Hypothalamic proteome of obese mice 10 hours after a GLP-1 receptor agonist versus vehicle

Male C57BL/6J mice made obese on a high-fat diet received a single subcutaneous injection of a GLP-1 receptor agonist or vehicle, and the hypothalamus was collected 10 hours later. GLP-1 receptor agonists act on hypothalamic and hindbrain circuits to reduce food intake and body weight. The agonist used here is the unconjugated counterpart of a GLP-1–tesaglitazar conjugate.

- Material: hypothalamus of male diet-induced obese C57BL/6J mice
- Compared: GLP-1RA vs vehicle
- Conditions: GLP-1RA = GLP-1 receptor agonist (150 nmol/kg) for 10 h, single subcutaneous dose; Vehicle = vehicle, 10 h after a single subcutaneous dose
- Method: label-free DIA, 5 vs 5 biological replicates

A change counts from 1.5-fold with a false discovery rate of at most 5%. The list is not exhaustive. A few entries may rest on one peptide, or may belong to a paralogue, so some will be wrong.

Of 6306 proteins compared, 38 were higher and 31 lower in “GLP-1RA” than in “Vehicle”.

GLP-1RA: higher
Pald1 (Paladin): 2.5x, 5/5 agree, q=0.02; Rab43 (Ras-related protein Rab-43): 2.3x, 5/5 agree, q=0.03; Ptma (Prothymosin alpha): 2.1x, 5/5 agree, q=0.0002; Dennd4c (DENN domain-containing protein 4C): 2.1x, 5/5 agree, q=0.04; Pde4dip (Myomegalin): 2x, 5/5 agree, q=0.04; Rwdd1 (RWD domain-containing protein 1): 2x, 5/5 agree, q=0.02; Ankh (Mineralization regulator ANKH): 2x, 5/5 agree, q=0.0004; Kcna5 (Potassium voltage-gated channel subfamily A member 5): 1.9x, 5/5 agree, q=0.03; Sst (Somatostatin): 1.9x, 5/5 agree, q=0.04; Syt1 (Isoform of P46096, Synaptotagmin-1): 1.9x, 5/5 agree, q=0.004; Skic3 (Superkiller complex protein 3): 1.9x, 5/5 agree, q=0.002; Eml6 (Echinoderm microtubule-associated protein-like 6): 1.9x, 5/5 agree, q=0.03; Chrm2 (Muscarinic acetylcholine receptor M2): 1.9x, 5/5 agree, q=0.02; Unc119b (Protein unc-119 homolog B): 1.9x, 5/5 agree, q=0.03; Lrrc58 (Leucine-rich repeat-containing protein 58): 1.8x, 5/5 agree, q=0.04; Sytl2 (Synaptotagmin-like protein 2): 1.8x, 5/5 agree, q=0.05; Hmgn1 (Non-histone chromosomal protein HMG-14): 1.7x, 5/5 agree, q=0.04; Ppie (Peptidyl-prolyl cis-trans isomerase E): 1.7x, 4/4 agree, q=0.05; Ttc39a (Tetratricopeptide repeat protein 39A): 1.7x, 5/5 agree, q=0.02; Kat7 (Histone acetyltransferase KAT7): 1.7x, 5/5 agree, q=0.03; Adra2a (Alpha-2A adrenergic receptor): 1.7x, 5/5 agree, q=0.02.
Rcan2 (Calcipressin-2): 1.7x, 5/5 agree, q=0.02; Chtop (Chromatin target of PRMT1 protein): 1.6x, 5/5 agree, q=0.05; Bcas3 (BCAS3 microtubule associated cell migration factor): 1.6x, 5/5 agree, q=0.0002; Retreg3 (Reticulophagy regulator 3): 1.6x, 5/5 agree, q=0.04; Plin4 (Perilipin-4): 1.6x, 5/5 agree, q=0.03; Mrps27 (Small ribosomal subunit protein mS27): 1.6x, 5/5 agree, q=0.006; Parvb (Beta-parvin): 1.6x, 5/5 agree, q=0.03; 4930467E23Rik (Protein 4930467E23Rik): 1.6x, 5/5 agree, q=0.02; Tmem50b (Transmembrane protein 50B): 1.6x, 5/5 agree, q=0.03; Scn1b (Sodium channel regulatory subunit beta-1): 1.6x, 5/5 agree, q=0.05; Fam210b (Protein FAM210B, mitochondrial): 1.6x, 5/5 agree, q=0.03; Hopx (Homeodomain-only protein): 1.6x, 5/5 agree, q=0.02; Nmt1 (Glycylpeptide N-tetradecanoyltransferase 1): 1.5x, 5/5 agree, q=0.05; Syngr3 (Synaptogyrin-3): 1.5x, 5/5 agree, q=0.02; Ccdc141 (Coiled-coil domain-containing protein 141): 1.5x, 5/5 agree, q=0.02; Flnb (Filamin-B): 1.5x, 5/5 agree, q=0.03; Gm561 (Gene model 561, (NCBI)): 1.5x, 5/5 agree, q=0.03.

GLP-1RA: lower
Nup107 (Nuclear pore complex protein Nup107): 4.7x, 5/5 agree, q=0.0002; Cwc27 (Spliceosome-associated protein CWC27 homolog): 2.9x, 4/4 agree, q=0.02; Zfp941 (Protein Zfp941): 2.6x, 4/4 agree, q=0.007; Map3k13 (Mitogen-activated protein kinase kinase kinase 13): 2.4x, 5/5 agree, q=0.04; Aup1 (Lipid droplet-regulating VLDL assembly factor AUP1): 2.2x, 2/2 agree, q=0.02; Polr2a (DNA-directed RNA polymerase II subunit RPB1): 2.2x, 5/5 agree, q=0.004; Gatad2a (Transcriptional repressor p66 alpha): 2.1x, 4/4 agree, q=0.05; Wdr73 (Integrator complex assembly factor WDR73): 2x, 3/3 agree, q=0.04; Dlg5 (Disks large homolog 5): 2x, 4/4 agree, q=0.04; Rac1 (Ras-related C3 botulinum toxin substrate 1): 2x, 5/5 agree, q=0.02; Vac14 (Protein VAC14 homolog): 1.9x, 5/5 agree, q=0.04; Cdh18 (Isoform of E9Q9Q6, Protein Cdh18): 1.9x, 5/5 agree, q=0.03; Ifit3 (Interferon-induced protein with tetratricopeptide repeats 3): 1.8x, 5/5 agree, q=0.05; Hmgb2 (High mobility group protein B2): 1.8x, 5/5 agree, q=0.02; Otp (Homeobox protein orthopedia): 1.8x, 5/5 agree, q=0.05; Xpnpep1 (Isoform of Q6P1B1, X-prolyl aminopeptidase (Aminopeptidase P) 1, soluble, isoform CRA_b): 1.8x, 5/5 agree, q=0.008; Sf3b5 (Splicing factor 3B subunit 5): 1.8x, 5/5 agree, q=0.02; Tmem41b (Transmembrane protein 41B): 1.7x, 5/5 agree, q=0.02.
Prmt2 (Protein arginine N-methyltransferase 2): 1.7x, 5/5 agree, q=0.03; Cnih3 (Protein cornichon homolog 3): 1.7x, 5/5 agree, q=0.02; Fam107b (Protein FAM107B): 1.7x, 5/5 agree, q=0.02; Gbp3/Gbp7 (Guanylate-binding protein 3): 1.7x, 5/5 agree, q=0.05; Exosc2 (Exosome complex component RRP4): 1.7x, 5/5 agree, q=0.008; Mcoln1 (Mucolipin-1): 1.6x, 5/5 agree, q=0.03; H2ax (Histone H2AX): 1.6x, 5/5 agree, q=0.04; 0610009B22Rik (MCG6979, isoform CRA_a): 1.6x, 5/5 agree, q=0.03; Ube2f (NEDD8-conjugating enzyme UBE2F): 1.6x, 5/5 agree, q=0.02; Dkk3 (Dickkopf-related protein 3): 1.6x, 5/5 agree, q=0.0008; Borcs6 (BLOC-1-related complex subunit 6): 1.6x, 5/5 agree, q=0.05; Mast4 (Microtubule-associated serine/threonine-protein kinase 4): 1.6x, 5/5 agree, q=0.05; Aprt (Adenine phosphoribosyltransferase): 1.5x, 5/5 agree, q=0.008.

Several neuromodulatory proteins are higher after treatment, including somatostatin, the muscarinic M2 receptor Chrm2 and the alpha-2A adrenergic receptor. Nup107 shows the largest fall. Because the whole hypothalamus mixes many nuclei, changes confined to small neuronal populations are diluted, and most changes are below threefold.